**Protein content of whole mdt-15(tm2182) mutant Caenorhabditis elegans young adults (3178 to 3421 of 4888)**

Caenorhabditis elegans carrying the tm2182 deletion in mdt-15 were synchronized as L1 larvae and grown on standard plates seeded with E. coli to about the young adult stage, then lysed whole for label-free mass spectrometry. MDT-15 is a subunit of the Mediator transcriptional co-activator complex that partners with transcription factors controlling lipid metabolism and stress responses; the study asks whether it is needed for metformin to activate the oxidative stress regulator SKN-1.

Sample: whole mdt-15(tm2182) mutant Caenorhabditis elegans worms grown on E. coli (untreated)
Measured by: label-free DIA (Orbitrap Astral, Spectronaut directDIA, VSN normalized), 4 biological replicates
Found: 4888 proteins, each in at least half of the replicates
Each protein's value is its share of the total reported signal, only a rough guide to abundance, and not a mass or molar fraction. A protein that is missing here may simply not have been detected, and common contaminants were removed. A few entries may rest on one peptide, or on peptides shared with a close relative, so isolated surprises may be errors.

aps-1 AP complex subunit sigma  24 ppm
cogc-5 Conserved oligomeric Golgi complex subunit 5  24 ppm
CELE_F57H12.6 DUF148 domain-containing protein  24 ppm
bca-1 Beta carbonic anhydrase 1  24 ppm
CELE_Y37E11AL.3 Retrotransposon gag protein  24 ppm, found in 3 of 4
smg-4 UPF3 domain-containing protein  24 ppm
snfc-5 SWI/SNF-related matrix-associated actin-dependent regulator of chromatin subfamily B member 1  24 ppm
CELE_Y67H2A.7 Peptidase M3A/M3B catalytic domain-containing protein  24 ppm
CELE_Y71H2AM.20 Serine/threonine-protein phosphatase 2A activator  24 ppm
chil-24 GH18 domain-containing protein  24 ppm
hint-1 Histidine triad nucleotide-binding protein 1  24 ppm
mdt-11 Mediator of RNA polymerase II transcription subunit 11  24 ppm, found in 3 of 4
aagr-1 P-type domain-containing protein  24 ppm
sqst-2 ZZ-type domain-containing protein  24 ppm
CELE_F13B12.6 SH2 domain-containing protein  24 ppm
C25A1.1 FAM192A/Fyv6 N-terminal domain-containing protein  24 ppm, found in 3 of 4
mrpl-11 Large ribosomal subunit protein uL11m  24 ppm, found in 3 of 4
ctsa-4.2 Carboxypeptidase  24 ppm
aakg-1 CBS domain-containing protein  24 ppm
C15H9.4 Transmembrane and coiled-coil domains protein 2  24 ppm
sqv-1 UDP-glucuronate decarboxylase  24 ppm
cpb-3 Cytoplasmic polyadenylation element-binding protein 3  24 ppm
src-1 Tyrosine protein-kinase src-1  24 ppm
C53A5.17 tRNA (guanine(37)-N(1))-methyltransferase  23 ppm
F57B9.1 Putative pyridoxamine 5'-phosphate oxidase  23 ppm
ppfr-1 Serine/threonine-protein phosphatase 4 regulatory subunit 1  23 ppm
CELE_Y71F9AR.4 BON domain-containing protein  23 ppm
unc-59 Septin  23 ppm
madd-3 Probable dual specificity protein kinase madd-3  23 ppm
CELE_Y53C12B.1 U3 small nucleolar RNA-associated protein 13 C-terminal domain-containing protein  23 ppm
bbln-1 Bublin coiled-coil protein  23 ppm
C11D2.4 Queuosine 5'-phosphate N-glycosylase/hydrolase  23 ppm
CELE_Y54G11A.1 PKD_channel domain-containing protein  23 ppm
C01H6.4 Flavin-containing monooxygenase  23 ppm
CELE_Y82E9BR.16 Major facilitator superfamily (MFS) profile domain-containing protein  23 ppm
CELE_M01B12.4 Ensconsin  23 ppm
ubc-16 Ubiquitin-conjugating enzyme E2 W  23 ppm
R107.2 ATP-dependent (S)-NAD(P)H-hydrate dehydratase  23 ppm
rhr-1 Ammonium transporter AmtB-like domain-containing protein  23 ppm
spk-1 Serine/threonine-protein kinase spk-1  23 ppm
mrps-16 Small ribosomal subunit protein bS16m  23 ppm
eif-2bepsilon Translation initiation factor eIF2B subunit epsilon  23 ppm
CELE_M04F3.4 EF-hand domain-containing protein  23 ppm
tre-3 Trehalase  23 ppm
usp-39 ubiquitinyl hydrolase 1  23 ppm
ced-2 Cell death abnormality protein 2  23 ppm
let-268 Multifunctional procollagen lysine hydroxylase and glycosyltransferase  23 ppm
rbmx-2 RRM domain-containing protein  23 ppm
plk-1 Serine/threonine-protein kinase plk-1  23 ppm
asp-1 Aspartic protease 1  23 ppm
glt-1 Excitatory amino acid transporter  23 ppm
T19C3.5 Uncharacterized protein T19C3.5  23 ppm
cdc-42 Cell division control protein 42 homolog  23 ppm
pqn-31 Prion-like-(Q/N-rich)-domain-bearing protein  23 ppm
ostd-1 Dolichyl-diphosphooligosaccharide--protein glycosyltransferase subunit 2  23 ppm
flor-1 Protein kinase domain-containing protein  23 ppm
vps-37 VPS37 C-terminal domain-containing protein  23 ppm
elpc-1 Elongator complex protein 1  23 ppm
C03H5.5 TPR_REGION domain-containing protein  23 ppm, found in 3 of 4
sptl-2 Serine palmitoyltransferase 2  23 ppm
frh-1 Frataxin, mitochondrial  23 ppm
Y45F10C.2/C08F11.12 UPF0375 protein Y45F10C.2  23 ppm
CELE_K08C7.6 GLPGLI family protein  23 ppm
hda-10 Histone deacetylase domain-containing protein  23 ppm
mtp-18 Mitochondrial fission process protein 1  23 ppm
mrpl-22 Large ribosomal subunit protein uL22m  23 ppm
cec-3 Chromo domain-containing protein cec-3  23 ppm
nol-14 Nucleolar protein 14  23 ppm
vha-4 V-type proton ATPase 21 kDa proteolipid subunit c''  23 ppm
CELE_T03G6.3 glycerophosphocholine cholinephosphodiesterase  23 ppm
hda-5 Histone deacetylase domain-containing protein  23 ppm
CELE_Y77E11A.7 Dynein heavy chain 1, axonemal  23 ppm
CELE_R09F10.1 Papain family cysteine protease  23 ppm
slc-25a21 Mitochondrial 2-oxodicarboxylate carrier  23 ppm
odr-4 Odorant response abnormal protein 4  23 ppm
pat-3 Integrin beta pat-3  23 ppm
pmk-1 Mitogen-activated protein kinase pmk-1  23 ppm
pbo-1 EF-hand domain-containing protein  23 ppm
clip-1 CAP-Gly domain-containing linker protein 1 homolog  23 ppm
apl-1 Amyloid-beta-like protein  23 ppm
hmr-1 Cadherin-related hmr-1  23 ppm
moag-4 Modifier of protein aggregation 4  23 ppm
mek-2 Dual specificity mitogen-activated protein kinase kinase mek-2  23 ppm
CELE_M05D6.2 T-complex protein 11-like protein 1  23 ppm
CELE_K03B8.6 Uncharacterized protein  23 ppm
clec-223 C-type lectin domain-containing protein  23 ppm
mans-2 Mannosyl-oligosaccharide 1,2-alpha-mannosidase mans-2  23 ppm
cmtr-1 Cap-specific mRNA (nucleoside-2'-O-)-methyltransferase 1  23 ppm
lsm-8 U6 snRNA-associated Sm-like protein LSm8  23 ppm
inx-16 Innexin-16  23 ppm
lron-8 LRRCT domain-containing protein  23 ppm
unc-97 LIM domain-containing protein unc-97  23 ppm
rpc-25 DNA-directed RNA polymerase III subunit RPC8  23 ppm
mel-28 Protein mel-28  23 ppm
hmg-4 FACT complex subunit SSRP1-A  23 ppm
dph-2 2-(3-amino-3-carboxypropyl)histidine synthase subunit 2  23 ppm
D1044.1 Uncharacterized kinase-like protein D1044.1  23 ppm
W09C3.4 Probable DNA-directed RNA polymerase III subunit RPC6  23 ppm
dpy-30 Dosage compensation protein dpy-30  23 ppm
ego-2 BRO1 domain-containing protein  23 ppm
mog-5 Probable pre-mRNA-splicing factor ATP-dependent RNA helicase mog-5  23 ppm
ech-1.1 Enoyl-CoA hydratase  23 ppm
scyl-1 Protein kinase domain-containing protein  23 ppm
CELE_F33H2.6 Regulator of microtubule dynamics protein 1  23 ppm
gos-28 Golgi SNAP receptor complex member 1  23 ppm
tgt-2 Queuine tRNA-ribosyltransferase accessory subunit 2  23 ppm
mrg-1 Mortality factor related protein 1  23 ppm
CELE_Y54G11A.2 Coiled-coil domain-containing protein 25  23 ppm
CELE_T20D3.6 HIG1 domain-containing protein  23 ppm, found in 3 of 4
CELE_F44E2.10 Malectin domain-containing protein  23 ppm
ule-4 UPF0375 protein ule-4  23 ppm
CELE_F10C1.9 Lamin  22 ppm
cest-35.1 Carboxylic ester hydrolase  22 ppm
nol-10 NUC153 domain-containing protein  22 ppm
gana-1 Alpha-galactosidase  22 ppm
clec-88 C-type lectin domain-containing protein 88  22 ppm
hlh-30 Helix-loop-helix protein 30  22 ppm
gip-2 Gamma-tubulin interacting protein 2  22 ppm
C13B4.1 DOMON domain-containing protein  22 ppm
C44E4.5 NudC domain-containing protein 1  22 ppm
C49A9.6 MATH (Meprin-associated Traf homology) domain containing  22 ppm
C36B7.6 Cleft lip and palate transmembrane protein 1 homolog  22 ppm
C39E9.12 SAP domain-containing protein  22 ppm, found in 3 of 4
noca-1 Non-centrosomal microtubule array protein 1  22 ppm
mtx-1 Metaxin-1 homolog  22 ppm
CELE_K09E9.3 Transcription initiation factor TFIID subunit 5  22 ppm
F56F10.1 Putative serine protease F56F10.1  22 ppm
exos-4.2 Exoribonuclease phosphorolytic domain-containing protein  22 ppm
imp-2 Intramembrane protease 2  22 ppm
faah-3 Amidase domain-containing protein  22 ppm
chaf-1 CAF1-p150_C2 domain-containing protein  22 ppm
obr-3 PH domain-containing protein  22 ppm
CELE_F53B6.4 Major sperm protein  22 ppm, found in 2 of 4
ufbp-1 DDRGK domain-containing protein 1  22 ppm
C25H3.7 GST_C_6 domain-containing protein  22 ppm
smr-1 Tudor domain-containing protein  22 ppm
CELE_W02D3.12 Succinate dehydrogenase assembly factor 4, mitochondrial  22 ppm
CELE_F27C1.2 Copper transport protein  22 ppm
dnj-9 J domain-containing protein  22 ppm
dap-3 Small ribosomal subunit protein mS29  22 ppm
gst-21 Glutathione S-transferase  22 ppm
pix-1 SH3 domain-containing protein  22 ppm
viro-2 WH1 domain-containing protein  22 ppm
CELE_T07F8.4 ELM2 domain-containing protein  22 ppm
CELE_ZK1193.2 VWFA domain-containing protein  22 ppm
nuaf-3 NADH dehydrogenase [ubiquinone] 1 alpha subcomplex assembly factor 3  22 ppm
CELE_Y17G7B.12 RNA exonuclease 4  22 ppm
C33A12.3 UPF0462 protein C4orf33 homolog  22 ppm
CELE_T20B3.1 Choline/carnitine acyltransferase domain-containing protein  22 ppm
CELE_Y38E10A.17 DUF3945 domain-containing protein  22 ppm
CELE_T12D8.9 Protein PFC0760c-like  22 ppm
CELE_T10B5.3 Small-subunit processome Utp12 domain-containing protein  22 ppm
CELE_F29B9.1 Protein-lysine N-methyltransferase CELE_F29B9.1  22 ppm
fbxb-6 F-box associated domain-containing protein  22 ppm
CELE_ZC477.3 Coiled-coil domain-containing protein 51  22 ppm
Y54E10A.11 E3 ubiquitin-protein ligase listerin  22 ppm
rad-50 DNA repair protein rad-50  22 ppm
asfl-1 Probable histone chaperone asf-1-like protein  22 ppm
unc-132 NadR/Ttd14 AAA domain-containing protein  22 ppm
R144.12 Uncharacterized protein R144.12  22 ppm
C45B2.6 phospholipase A2  22 ppm
tpst-1 Protein-tyrosine sulfotransferase A  22 ppm
pudl-1 Up-regulated in Daf-2 domain-containing protein  22 ppm
cwc-15 Spliceosome-associated protein CWC15 homolog  22 ppm
CELE_F32D8.5 Transmembrane protein 70 homolog, mitochondrial  22 ppm
pdp-1 PPM-type phosphatase domain-containing protein  22 ppm
nbet-1 BET1 homolog  22 ppm
psf-1 Probable DNA replication complex GINS protein PSF1  22 ppm
gpb-2 Guanine nucleotide-binding protein subunit beta-2  22 ppm
zen-4 Kinesin-like protein  22 ppm
rsr-2 SRRM2 protein homolog rsr-2  22 ppm
nobh-1 RNA-binding protein NOB1  22 ppm
tag-325 WW domain-containing protein tag-325  22 ppm
CELE_F45F2.9 5'-deoxynucleotidase HDDC2  22 ppm
CELE_Y55F3AM.9 Ubiquitin carboxyl-terminal hydrolase  22 ppm
lin-45 Raf homolog serine/threonine-protein kinase  22 ppm
sig-7 Peptidyl-prolyl cis-trans isomerase sig-7  22 ppm
csn-5 COP9 signalosome complex subunit 5  22 ppm
CELE_W04G3.5 Ribose-phosphate pyrophosphokinase N-terminal domain-containing protein  22 ppm
mog-4 Probable pre-mRNA-splicing factor ATP-dependent RNA helicase mog-4  22 ppm
gck-3 Germinal center kinase 3  22 ppm
F54A3.5 MICOS complex subunit Mic10  22 ppm
CELE_F53H4.2 DUF19 domain-containing protein  22 ppm
homt-1 Alpha N-terminal protein methyltransferase 1  22 ppm
ugt-16 UDP-glucuronosyltransferase  22 ppm
cogc-4 Conserved oligomeric Golgi complex subunit 4  22 ppm
CELE_Y71H2AM.1 N(6)-L-threonylcarbamoyladenine synthase  22 ppm
parp-1 Poly [ADP-ribose] polymerase 1  22 ppm, found in 3 of 4
coq-4 Ubiquinone biosynthesis protein coq-4, mitochondrial  22 ppm
CELE_F46B6.4 Hflx-type G domain-containing protein  22 ppm
itx-1 InTestinal NeureXin-like  22 ppm
C03H5.3 SRF-dependent transcription regulation-associated protein  22 ppm
CELE_Y58A7A.1 Copper transport protein  22 ppm
grsp-2 Glycine-rich cell wall structural protein 1.8-like  22 ppm
exos-7 Ribosomal RNA-processing protein 42  22 ppm
jmjc-1 Bifunctional lysine-specific demethylase and histidyl-hydroxylase NO66  22 ppm
cst-1 Serine/threonine-protein kinase cst-1  22 ppm
sto-1 Stomatin-1  22 ppm
gld-2 Poly(A) RNA polymerase gld-2  22 ppm
mlt-3 SAM domain-containing protein  22 ppm
cogc-3 Conserved oligomeric Golgi complex subunit 3  22 ppm
aap-1 Phosphoinositide 3-kinase adapter subunit  22 ppm
CELE_W09D10.4 Protein phosphatase  22 ppm
dpy-26 Condensin complex subunit dpy-26  21 ppm
rbm-12 RRM domain-containing protein  21 ppm
CELE_W09G3.7 Williams-Beuren syndrome chromosomal region 16 protein  21 ppm
msh-6 DNA mismatch repair protein  21 ppm
ins-31 INSulin related  21 ppm
CELE_F39H11.1 Craniofacial development protein 1  21 ppm
gfl-1 YEATS domain-containing protein 4  21 ppm
ntl-9 CCR4-NOT transcription complex subunit 9  21 ppm
CELE_Y47G6A.9 DNA-directed RNA polymerase III subunit  21 ppm
ugt-46 Putative UDP-glucuronosyltransferase ugt-46  21 ppm
ora-1 Onchocerca Related Antigen family  21 ppm
drd-5 Dietary restriction down regulated  21 ppm, found in 3 of 4
CELE_F13H8.3 Inosine/uridine-preferring nucleoside hydrolase domain-containing protein  21 ppm
swsn-4 SWI/SNF chromatin remodeling complex core catalytic subunit swsn-4  21 ppm
rbm-7 RRM domain-containing protein  21 ppm
fat-4 Delta(5) fatty acid desaturase fat-4  21 ppm
ubc-15 E2 ubiquitin-conjugating enzyme  21 ppm
CELE_F48A9.2 SH2 domain-containing protein  21 ppm, found in 3 of 4
thoc-7 THO complex subunit 7 homolog  21 ppm
C49F8.3 Domain of unknown function DB domain-containing protein  21 ppm, found in 3 of 4
efl-1 E2F/DP family winged-helix DNA-binding domain-containing protein  21 ppm
B0272.4 Uncharacterized protein B0272.4  21 ppm
C29E4.12 Protein FMC1 homolog  21 ppm
nsun-5 26S rRNA (cytosine-C(5))-methyltransferase nsun-5  21 ppm
R166.3 Uncharacterized protein R166.3  21 ppm
hmp-1 Alpha-catenin-like protein hmp-1  21 ppm
sec-3 Exocyst complex component 1  21 ppm
CELE_F53H1.4 PHD-type domain-containing protein  21 ppm
ttr-14 Transthyretin-like family protein  21 ppm
B0464.9 Probable protein phosphatase methylesterase 1  21 ppm
CELE_F18H3.1 SPRY domain-containing protein 7  21 ppm, found in 3 of 4
C39H7.4 MARVEL domain-containing protein  21 ppm
CELE_T04A8.8 Rad60/SUMO-like domain-containing protein  21 ppm
C25A1.20 Proteasome assembly chaperone 3  21 ppm
rbm-26 C3H1-type domain-containing protein  21 ppm
CELE_F32H5.1 Peptidase C1A papain C-terminal domain-containing protein  21 ppm
fbxa-72 DUF38 domain-containing protein  21 ppm
ndua-13 NADH dehydrogenase [ubiquinone] 1 alpha subcomplex subunit 13  21 ppm
CELE_F45G2.7 COMM domain-containing protein  21 ppm
sir-2.4 NAD-dependent protein deacetylase sir-2.4  21 ppm
sym-1 Leucine-rich repeat-containing protein let-4  21 ppm